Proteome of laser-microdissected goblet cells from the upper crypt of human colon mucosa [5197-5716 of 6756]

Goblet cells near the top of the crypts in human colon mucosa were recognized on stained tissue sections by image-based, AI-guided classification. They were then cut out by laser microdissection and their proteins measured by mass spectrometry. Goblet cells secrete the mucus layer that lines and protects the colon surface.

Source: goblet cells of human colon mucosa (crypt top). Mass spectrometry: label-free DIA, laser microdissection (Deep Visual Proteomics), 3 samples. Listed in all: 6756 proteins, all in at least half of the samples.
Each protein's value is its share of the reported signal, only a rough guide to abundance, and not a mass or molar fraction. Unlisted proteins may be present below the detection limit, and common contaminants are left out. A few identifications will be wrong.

CYFIP2 [15 ppm]
ELF3 [15 ppm]
NOC4L [15 ppm]
SELENOP [15 ppm]
AP1AR [15 ppm]
CLP1 [15 ppm]
ALG14 [15 ppm]
CDK6 [15 ppm]
CCDC127 [15 ppm]
KRTCAP3 [15 ppm, detected in 2 of 3]
SREBF2 [15 ppm]
HSPBAP1 [15 ppm, detected in 2 of 3]
NT5DC2 [15 ppm]
CDKN2B [15 ppm, detected in 2 of 3]
C1orf122 [15 ppm]
NUBP1 [15 ppm]
TMEM131 [15 ppm, detected in 2 of 3]
CRBN [15 ppm]
GLMN [15 ppm]
PHLPP2 [15 ppm]
CYB561 [15 ppm]
PARG [15 ppm]
OTULIN [15 ppm]
PAXBP1 [15 ppm]
GALC [15 ppm, detected in 2 of 3]
DNAJC30 [15 ppm]
MTHFS [15 ppm]
ALOXE3 [15 ppm, detected in 2 of 3]
NCBP3 [15 ppm]
ENY2 [15 ppm, detected in 2 of 3]
MCAM [15 ppm]
P4HTM [15 ppm, detected in 2 of 3]
TYK2 [15 ppm]
TRIM47 [15 ppm]
THSD4 [15 ppm]
TRIM33 [15 ppm]
BORCS7 [15 ppm]
LRCH4 [15 ppm]
DDX31 [15 ppm, detected in 2 of 3]
MED12 [15 ppm]
CRYAB [15 ppm]
WDR33 [15 ppm]
ARSD [15 ppm]
MYO19 [15 ppm]
MRPS18C [15 ppm]
NEB [15 ppm]
RRAGC [15 ppm]
KTI12 [15 ppm]
GIMAP4 [15 ppm]
EPHB3 [15 ppm]
TJAP1 [15 ppm]
NPEPL1 [15 ppm]
ALDH3B1 [15 ppm]
RPUSD3 [15 ppm]
PALM2AKAP2 [15 ppm]
PARD3B [15 ppm]
EFR3A [15 ppm]
RBP1 [15 ppm]
LAS1L [15 ppm, detected in 2 of 3]
ADAM15 [15 ppm]
IFI16 [15 ppm]
PRIM2 [15 ppm]
GRN [15 ppm, detected in 2 of 3]
LRRC19 [15 ppm]
BCL2L1 [15 ppm]
ZFAND1 [15 ppm]
MRC2 [14 ppm]
SIL1 [14 ppm, detected in 2 of 3]
ANKMY2 [14 ppm]
KDM5B [14 ppm, detected in 2 of 3]
TMEM179B [14 ppm, detected in 2 of 3]
OVCA2 [14 ppm]
DDX3Y [14 ppm, detected in 2 of 3]
CRTAP [14 ppm]
STK3 [14 ppm, detected in 2 of 3]
MFSD10 [14 ppm]
TTF2 [14 ppm]
SCYL3 [14 ppm]
MGAT5 [14 ppm]
SPAG7 [14 ppm]
TOR2A [14 ppm]
IL1R2 [14 ppm, detected in 2 of 3]
SMC5 [14 ppm]
NAPEPLD [14 ppm, detected in 2 of 3]
CDK7 [14 ppm, detected in 2 of 3]
RCOR3 [14 ppm]
CALB2 [14 ppm]
ELMO1 [14 ppm]
PKIB [14 ppm]
CDC42EP1 [14 ppm]
SHROOM1 [14 ppm]
MRPL32 [14 ppm]
PTPN3 [14 ppm]
PCSK5 [14 ppm, detected in 2 of 3]
PAM [14 ppm]
VSNL1 [14 ppm, detected in 2 of 3]
DTNBP1 [14 ppm]
METTL3 [14 ppm]
CXorf38 [14 ppm]
DOCK2 [14 ppm]
VPS41 [14 ppm]
FOSL2 [14 ppm, detected in 2 of 3]
DTWD2 [14 ppm]
FNBP1 [14 ppm]
NIP7 [14 ppm, detected in 2 of 3]
TELO2 [14 ppm]
NCBP2AS2 [14 ppm]
BLOC1S6 [14 ppm, detected in 2 of 3]
INPP4B [14 ppm]
EPHB4 [14 ppm]
NDUFAF5 [14 ppm]
CROT [14 ppm]
NAGPA [14 ppm, detected in 2 of 3]
SDR39U1 [14 ppm]
RNF2 [14 ppm]
UPF3B [14 ppm]
BUD31 [14 ppm]
USP6NL [14 ppm, detected in 2 of 3]
NFIB [14 ppm]
AFAP1 [14 ppm]
OSBPL11 [14 ppm]
DMAC2 [14 ppm]
CCNYL1 [14 ppm]
DHX8 [14 ppm]
FGGY [14 ppm]
HRAS [14 ppm]
LMOD1 [14 ppm]
PRAP1 [14 ppm]
SGCD [14 ppm]
PLD2 [14 ppm]
ERLEC1 [14 ppm]
ISOC2 [14 ppm]
RBP4 [14 ppm]
USP25 [14 ppm]
AKTIP [14 ppm]
ZMYND8 [14 ppm]
DPF2 [14 ppm, detected in 2 of 3]
PI4K2A [14 ppm]
PHLDB2 [14 ppm]
NCAPH [14 ppm]
RAB19 [14 ppm]
C5 [14 ppm]
PPP2CB [14 ppm]
KIF4A [14 ppm, detected in 2 of 3]
SKA3 [14 ppm, detected in 2 of 3]
GGA3 [14 ppm]
PROM1 [14 ppm]
PARP9 [14 ppm, detected in 2 of 3]
RFC3 [14 ppm]
POLD3 [14 ppm]
RIOX1 [14 ppm]
NIFK [14 ppm]
GATA6 [14 ppm]
TMEM54 [14 ppm]
CDC23 [14 ppm]
SLC25A46 [14 ppm]
KYAT1 [14 ppm]
AGAP1 [14 ppm]
MLXIP [14 ppm, detected in 2 of 3]
CYP4F22 [14 ppm, detected in 2 of 3]
MED11 [14 ppm]
ERBB3 [14 ppm]
RCOR1 [14 ppm]
HEXIM1 [14 ppm, detected in 2 of 3]
PHETA1 [14 ppm]
WDR91 [14 ppm]
AFM [14 ppm]
FHOD1 [14 ppm]
RPUSD2 [14 ppm, detected in 2 of 3]
PUM3 [14 ppm]
GAB1 [14 ppm]
CHLSN [14 ppm]
MDC1 [14 ppm, detected in 2 of 3]
RBM19 [14 ppm]
STAG1 [14 ppm]
COX17 [14 ppm]
ANAPC7 [14 ppm]
ASCC1 [14 ppm]
CFAP91 [14 ppm]
TERF2 [14 ppm]
TTC22 [14 ppm, detected in 2 of 3]
RAP2A [14 ppm]
ABL1 [14 ppm]
CAPN8 [14 ppm, detected in 2 of 3]
GATM [14 ppm]
POLR2M [14 ppm]
DTNA [14 ppm, detected in 2 of 3]
BIRC2 [14 ppm]
EXOSC9 [14 ppm]
SLC51B [14 ppm, detected in 2 of 3]
WDR6 [14 ppm]
TMEM68 [14 ppm]
PCMTD1 [14 ppm]
DHRS3 [14 ppm]
ENGASE [14 ppm]
CBLC [14 ppm]
ANKRD13A [14 ppm]
IMPACT [14 ppm]
YIPF5 [14 ppm]
MALT1 [14 ppm, detected in 2 of 3]
CHUK [14 ppm]
TRAF4 [14 ppm]
SNX8 [14 ppm]
PSEN1 [14 ppm]
SUDS3 [13 ppm]
DPH5 [13 ppm]
C4BPA [13 ppm]
SEMG2 [13 ppm]
AGAP3 [13 ppm]
HLA-DQB1 [13 ppm, detected in 2 of 3]
ARRDC1 [13 ppm, detected in 2 of 3]
PPWD1 [13 ppm]
SDR16C5 [13 ppm]
SBNO1 [13 ppm]
INTS4 [13 ppm]
SIDT2 [13 ppm]
TUBGCP4 [13 ppm]
C1orf198 [13 ppm]
CNTRL [13 ppm]
N4BP1 [13 ppm]
PTPN12 [13 ppm]
WDR41 [13 ppm]
SNX33 [13 ppm]
KDM5C [13 ppm, detected in 2 of 3]
IVNS1ABP [13 ppm]
FHIT [13 ppm]
MTMR14 [13 ppm]
SUMF1 [13 ppm]
DPCD [13 ppm]
ADI1 [13 ppm, detected in 2 of 3]
DPH1 [13 ppm]
DAAM1 [13 ppm]
FRG2/FRG2B [13 ppm, detected in 2 of 3]
CARNMT1 [13 ppm]
TAF9 [13 ppm]
PDLIM3 [13 ppm]
WDHD1 [13 ppm]
KIF22 [13 ppm]
SOWAHB [13 ppm]
SSNA1 [13 ppm]
LYRM2 [13 ppm]
NNMT [13 ppm]
TFCP2L1 [13 ppm, detected in 2 of 3]
DQX1 [13 ppm]
WAS [13 ppm]
INTS7 [13 ppm]
TRMT1 [13 ppm]
URM1 [13 ppm]
PSTPIP2 [13 ppm]
IGKV1-17 [13 ppm]
NRF1 [13 ppm]
CYTH2 [13 ppm]
SMG1 [13 ppm]
PRELP [13 ppm]
RGPD1/RGPD2 [13 ppm]
TRIB3 [13 ppm]
SRGAP1 [13 ppm]
ARHGAP30 [13 ppm]
HELZ2 [13 ppm, detected in 2 of 3]
MACO1 [13 ppm]
HSPA13 [13 ppm]
BAHCC1 [13 ppm]
ISYNA1 [13 ppm, detected in 2 of 3]
MPDU1 [13 ppm]
UXT [13 ppm]
PLXNA1 [13 ppm, detected in 2 of 3]
PIGG [13 ppm]
MAPKAP1 [13 ppm]
PRPH [13 ppm]
NCAPG2 [13 ppm]
TMCC3 [13 ppm]
MTFR1L [13 ppm]
UTP20 [13 ppm]
CFH [13 ppm]
DERL3 [13 ppm]
EMILIN2 [13 ppm]
RIN1 [13 ppm]
RAF1 [13 ppm]
MON1B [13 ppm]
CDK12 [13 ppm]
DGUOK [13 ppm, detected in 2 of 3]
DHX38 [13 ppm]
DMBT1 [13 ppm, detected in 2 of 3]
SIRT2 [13 ppm]
ALPG [13 ppm, detected in 2 of 3]
FGFR1OP2 [13 ppm]
SHKBP1 [13 ppm]
TMEM59 [13 ppm]
C9orf40 [13 ppm, detected in 2 of 3]
TMED8 [13 ppm]
TXLNG [13 ppm]
GTF3C2 [13 ppm]
PDPK1 [13 ppm]
MCF2L [13 ppm]
TNRC18 [13 ppm]
LLGL1 [13 ppm]
VAV1 [13 ppm]
ZMYM2 [13 ppm, detected in 2 of 3]
BTD [13 ppm, detected in 2 of 3]
FAM120B [13 ppm]
NOL10 [13 ppm]
MARVELD3 [13 ppm]
AFF4 [13 ppm, detected in 2 of 3]
RHOB [13 ppm, detected in 2 of 3]
FGL2 [13 ppm, detected in 2 of 3]
DGKQ [13 ppm]
AKT2 [13 ppm]
COPZ2 [13 ppm, detected in 2 of 3]
MCTP2 [13 ppm]
RB1 [13 ppm]
POM121C [13 ppm]
GEMIN4 [13 ppm]
GNG10 [13 ppm]
KLK11 [13 ppm, detected in 2 of 3]
GLE1 [13 ppm]
JAK1 [13 ppm]
WASHC2C [13 ppm]
SMAD2 [13 ppm]
ADGRG1 [13 ppm]
THOC7 [13 ppm, detected in 2 of 3]
SYTL1 [13 ppm]
CTDNEP1 [13 ppm]
MAP4K5 [13 ppm]
PHF3 [13 ppm]
KDELR3 [13 ppm]
CAPN15 [13 ppm]
Mgu [13 ppm, detected in 2 of 3]
UBASH3B [13 ppm, detected in 2 of 3]
EHMT1 [13 ppm]
ANK1 [13 ppm]
COQ6 [13 ppm]
LPIN3 [13 ppm]
PPFIBP1 [13 ppm]
PACS2 [13 ppm]
INPP5A [13 ppm]
KCNC1 [13 ppm, detected in 2 of 3]
CHEK2 [13 ppm]
MAP1LC3B [13 ppm]
CDC40 [13 ppm]
ADAM17 [13 ppm]
RFTN1 [13 ppm, detected in 2 of 3]
METTL1 [12 ppm, detected in 2 of 3]
SLC30A5 [12 ppm]
PODXL [12 ppm, detected in 2 of 3]
PAQR8 [12 ppm, detected in 2 of 3]
NPC1 [12 ppm, detected in 2 of 3]
CWC27 [12 ppm, detected in 2 of 3]
NCF2 [12 ppm]
PGAP1 [12 ppm]
ACOX2 [12 ppm]
CDC27 [12 ppm]
MELTF [12 ppm, detected in 2 of 3]
TNS2 [12 ppm]
GGCX [12 ppm, detected in 2 of 3]
SHFL [12 ppm]
BCAR3 [12 ppm]
HECTD4 [12 ppm]
SYN2 [12 ppm]
MTMR9 [12 ppm]
PLK1 [12 ppm, detected in 2 of 3]
NAALADL2 [12 ppm]
UTP6 [12 ppm, detected in 2 of 3]
TARBP2 [12 ppm]
UBE2Q1 [12 ppm]
SLC16A3 [12 ppm]
LIPH [12 ppm]
RAPGEFL1 [12 ppm]
NGDN [12 ppm]
PPT1 [12 ppm, detected in 2 of 3]
AKAP5 [12 ppm]
CASKIN2 [12 ppm]
TRMT6 [12 ppm]
APOBEC3C [12 ppm]
NPHP1 [12 ppm, detected in 2 of 3]
USP13 [12 ppm]
SNRNP27 [12 ppm, detected in 2 of 3]
ARID2 [12 ppm]
RANBP10 [12 ppm]
NLE1 [12 ppm]
SMG8 [12 ppm]
POLB [12 ppm]
DDB2 [12 ppm, detected in 2 of 3]
PARP10 [12 ppm]
NDRG4 [12 ppm, detected in 2 of 3]
COL28A1 [12 ppm, detected in 2 of 3]
CDKN2C [12 ppm, detected in 2 of 3]
MPHOSPH10 [12 ppm, detected in 2 of 3]
HSPA12A [12 ppm]
HSDL1 [12 ppm]
TAF10 [12 ppm]
PPIP5K1 [12 ppm]
CDC16 [12 ppm, detected in 2 of 3]
GMNN [12 ppm]
LRRC57 [12 ppm]
ATRX [12 ppm]
HACL1 [12 ppm]
MOB3A [12 ppm]
CDH11 [12 ppm]
TBC1D9 [12 ppm]
PMF1 [12 ppm]
C8B [12 ppm]
MFSD5 [12 ppm]
ECD [12 ppm, detected in 2 of 3]
LRP2 [12 ppm, detected in 2 of 3]
COLEC12 [12 ppm]
PCYOX1L [12 ppm]
PIGN [12 ppm]
TLE3 [12 ppm]
GSTM2 [12 ppm]
PPP1R37 [12 ppm]
WFS1 [12 ppm]
LRCH3 [12 ppm]
USP28 [12 ppm]
OSBPL2 [12 ppm]
RAPGEF6 [12 ppm, detected in 2 of 3]
DHX40 [12 ppm, detected in 2 of 3]
SNX29 [12 ppm]
SNX13 [12 ppm]
CLIC2 [12 ppm]
MTRF1 [12 ppm]
MYZAP [12 ppm]
ARHGAP45 [12 ppm]
LONP2 [12 ppm, detected in 2 of 3]
SHH [12 ppm, detected in 2 of 3]
SH2B1 [12 ppm]
DIPK2A [12 ppm]
KRR1 [12 ppm]
IRAG2 [12 ppm]
RNF170 [12 ppm]
NOC3L [12 ppm, detected in 2 of 3]
SLC51A [12 ppm]
EPHA2 [12 ppm, detected in 2 of 3]
PDE6D [12 ppm]
SYNJ1 [12 ppm]
CRYBG2 [12 ppm]
DENND11 [12 ppm]
CA8 [12 ppm, detected in 2 of 3]
ANKZF1 [12 ppm]
NME6 [12 ppm]
SLC30A6 [12 ppm]
ENTPD6 [12 ppm, detected in 2 of 3]
SMYD3 [12 ppm]
UGT2B4 [12 ppm, detected in 2 of 3]
SMAP [12 ppm, detected in 2 of 3]
ANAPC1 [12 ppm]
RAPH1 [12 ppm, detected in 2 of 3]
CHURC1 [12 ppm, detected in 2 of 3]
ZNF830 [12 ppm, detected in 2 of 3]
NCKAP1L [12 ppm]
RFK [12 ppm]
ZNHIT2 [12 ppm]
PSAT1 [12 ppm, detected in 2 of 3]
AP4M1 [12 ppm, detected in 2 of 3]
HCK [12 ppm, detected in 2 of 3]
PTAR1 [12 ppm]
USP48 [12 ppm, detected in 2 of 3]
POP1 [12 ppm]
ICAM3 [12 ppm]
TAF6 [12 ppm]
AGTRAP [12 ppm, detected in 2 of 3]
ZNF22 [12 ppm, detected in 2 of 3]
TMEM119 [12 ppm]
CHM [12 ppm]
IFT74 [12 ppm]
ATG2B [12 ppm]
EPM2AIP1 [12 ppm]
TAGLN3 [12 ppm]
APCS [12 ppm]
MTG2 [12 ppm]
ZNF703 [12 ppm]
RNF128 [12 ppm, detected in 2 of 3]
RSBN1 [12 ppm, detected in 2 of 3]
PDE8A [12 ppm]
SPC24 [12 ppm]
SLC6A8 [12 ppm, detected in 2 of 3]
NOS3 [12 ppm, detected in 2 of 3]
ALKBH4 [12 ppm, detected in 2 of 3]
MTERF4 [12 ppm]
UTP11 [12 ppm]
AMDHD2 [12 ppm]
TSSC4 [12 ppm, detected in 2 of 3]
UQCC1 [12 ppm]
GBA3 [12 ppm]
CYP2C18 [12 ppm, detected in 2 of 3]
TMEM94 [12 ppm, detected in 2 of 3]
OTUD6B [12 ppm]
GPRIN3 [12 ppm, detected in 2 of 3]
PRCC [12 ppm]
RYBP [12 ppm, detected in 2 of 3]
ABHD17B [12 ppm]
NKTR [12 ppm]
GPAT4 [12 ppm, detected in 2 of 3]
RIN2 [12 ppm, detected in 2 of 3]
PUSL1 [12 ppm, detected in 2 of 3]
TCP11L1 [12 ppm]
LACC1 [12 ppm]
TAF6L [12 ppm, detected in 2 of 3]
PLEK2 [12 ppm, detected in 2 of 3]
SLC25A19 [12 ppm, detected in 2 of 3]
DOCK10 [12 ppm]
RBM26 [12 ppm, detected in 2 of 3]
RAB3IP [11 ppm]
DENND4A [11 ppm, detected in 2 of 3]
DNTTIP1 [11 ppm]
FBXO7 [11 ppm]
POLR3F [11 ppm, detected in 2 of 3]
CDK5 [11 ppm]
ALKBH5 [11 ppm, detected in 2 of 3]
DDX10 [11 ppm]
TMPRSS2 [11 ppm, detected in 2 of 3]
SCGB1D2 [11 ppm, detected in 2 of 3]
PRKD2 [11 ppm]
SLC27A1 [11 ppm]
ATM [11 ppm]
FBXO38 [11 ppm]
TRRAP [11 ppm]
SBF2 [11 ppm, detected in 2 of 3]
TRMT5 [11 ppm, detected in 2 of 3]
CPB2 [11 ppm]
APC [11 ppm, detected in 2 of 3]